== Proteins in the nuclear fraction of human MDS-L myelodysplastic cells (rows 1–219 of 2410) ==

MDS-L is a human cell line derived from myelodysplastic syndrome, a bone-marrow cancer often treated with hypomethylating drugs such as azacitidine and decitabine. Nuclear proteins were isolated from these cells in a study testing whether losing the SUMO- and ubiquitin-ligase TOPORS, or blocking SUMOylation, makes leukemic cells more sensitive to these drugs. Samples from the different treatment and depletion conditions are combined here, so the list describes the nuclear fraction in general rather than any one condition.

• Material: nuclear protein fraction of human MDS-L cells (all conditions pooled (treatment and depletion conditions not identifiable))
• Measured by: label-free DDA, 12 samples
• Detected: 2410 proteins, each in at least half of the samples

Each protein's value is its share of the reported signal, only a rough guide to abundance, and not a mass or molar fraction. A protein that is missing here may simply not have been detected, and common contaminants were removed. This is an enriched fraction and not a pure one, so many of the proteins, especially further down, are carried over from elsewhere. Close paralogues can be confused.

gene	abundance (%)
ACTG1	1.8
TMSB4X	1.3
ACTA1/ACTC1/ACTG2/…	1.3
HSP90AB1	1.1
TUBB4B	1
H2AC14/H2AC12/H2AJ/…	0.96
ARHGDIA	0.86
EIF5A/EIF5AL1	0.8
GAPDH	0.78
HSP90AA1	0.77
H4C1	0.72
CFL1	0.71
NASP	0.7
NPM1	0.65
PRDX1	0.63
TUBA1B/TUBA1A/TUBA3D/…	0.62
PTMA	0.57
PGD	0.57
EEF1A1/EEF1A1P5	0.57
RPL7A	0.55
HNRNPA2B1	0.54
RPL6	0.54
RPL7	0.52
HNRNPA1/HNRNPA1L2	0.51
HNRNPK	0.49
SOD1	0.48
SNRPA	0.46
MSN	0.45
MYH9	0.45
RACK1	0.43
LGALS1	0.42
EIF6	0.42
EEF2	0.39
PPIA	0.36
HNRNPA3	0.36
ITGB1	0.36
AHCY	0.36
NHERF1	0.35
CKB	0.35
YWHAZ	0.35
RPS20	0.35
RPS3	0.34
ELAVL1	0.34
PDIA6	0.33
PPIB	0.33
RPLP2	0.33
FABP5	0.32
YBX1	0.32
EEF1D	0.32
ALDOA	0.32
CALR	0.32
RPL27	0.31
ERH	0.3
DAZAP1	0.29
PARP1	0.29
HMGB1	0.28
HNRNPL	0.28
SFPQ	0.28
PGK1	0.28
PKM	0.28
SSB	0.27
TLN1	0.27
PTGES3	0.26
ATP5F1B	0.26
ATP5PB	0.26
LCP1	0.26
RPS19	0.25
STIP1	0.25
FUS	0.25
RPL4	0.25
ARHGDIB	0.25
TRIM28	0.24
SND1	0.24
KARS1	0.24
EEF1G	0.23
PAICS	0.23
HSPD1	0.23
RPS4X	0.23
MACROH2A1	0.23
HSPA8	0.22
ANP32A	0.22
RAB14	0.22
SERBP1	0.22
RBBP4	0.22
NCL	0.22
RPS2	0.22
ACTN4	0.22
RSF1	0.21
MTPN	0.21
VAT1	0.21
HYOU1	0.21
TBCA	0.21
HMGA1	0.2
PEBP1	0.2
LDHA	0.2
FERMT3	0.19
SNRPD3	0.19
YWHAB	0.19
PGAM1	0.19
SYNCRIP	0.19
RPLP0/RPLP0P6	0.19
XRCC5	0.19
PRDX3	0.18
AK2	0.18
PRKDC	0.18
PFN1	0.18
YWHAE	0.18
MTHFD1	0.18
AKR1A1	0.18
HNRNPU	0.18
RPSA	0.18
HNRNPD	0.18
IARS1	0.18
NUDT21	0.18
HNRNPC	0.18
MDH1	0.18
LSP1	0.18
RPL10A	0.17
USP5	0.17
RANBP1	0.17
HMGB2	0.17
PCBP2	0.17
RCC2	0.17
TMPO	0.17
YWHAG	0.17
PRPF19	0.17
RPN2	0.16
ANXA1	0.16
RPL12	0.16
GMPR	0.16
ILF3	0.16
PDIA3	0.16
PTBP1	0.16
DDX5	0.16
PFKL	0.16
VIM	0.16
WDR1	0.16
NME1	0.15
GTF2I	0.15
DDX39B	0.15
HSPA5	0.15
TPM4	0.15
MAPRE1	0.15
SERPINB1	0.15
PPA1	0.15
YWHAQ	0.15
DDX6	0.15
ECH1	0.15
NAA10	0.15
TMSB10	0.15
CAPZA1	0.14
VCP	0.14
EIF3A	0.14
CAPZB	0.14
IMMT	0.14
APEX1	0.14
TXNL1	0.14
CAP1	0.14
NPM3	0.14
XRCC6	0.13
PARK7	0.13
EIF2S3/EIF2S3B	0.13
RPS10/RPS10P5	0.13
ENO1	0.13
PTPN6	0.13
CSTB	0.13
ATP5PD	0.12
SAMSN1	0.12
PDLIM1	0.12
TUBB8	0.12
TUFM	0.12
STMN1	0.12
U2AF2	0.12
TUBB	0.12
ARHGAP15	0.12
COTL1	0.12
GARS1	0.12
ZYX	0.12
RALY	0.12
ITGAL	0.12
CPT1A	0.11
CYRIB	0.11
FLNA	0.11
ATP5F1A	0.11
RTCB	0.11
CORO1A	0.11
CSRP1	0.11
EIF1	0.11
ATP5PF	0.11
MCM2	0.11
EEF1B2	0.11
HDGF	0.11
FKBP4	0.11
C1QBP	0.11
PDCD5	0.11
EWSR1	0.1
UQCRC1	0.1
ARPC1B	0.1
MAGOH/MAGOHB	0.1
RPL10	0.1
CANX	0.1
LMAN1	0.1
PABPC1	0.1
VASP	0.1
SET	0.1
RPL35A	0.099
LDHB	0.098
CBX3	0.098
GLUD1/GLUD2	0.098
KHDRBS1	0.097
GART	0.096
SEPTIN7	0.095
CCT3	0.095
SAFB	0.095
ACTR3	0.095
NACA	0.094
TPM3	0.094
RPL11	0.094
CLTC	0.094

Nuclear proteins rank high, including histones H2A and H4, nucleophosmin, the histone chaperone NASP, prothymosin alpha and several hnRNPs. Abundant cytoplasmic proteins such as actin, thymosin beta-4, HSP90, GAPDH, tubulins and ribosomal proteins are also near the top. This is typical of a crude nuclear preparation carrying cytoplasmic material, so a high rank alone does not show that a protein is nuclear.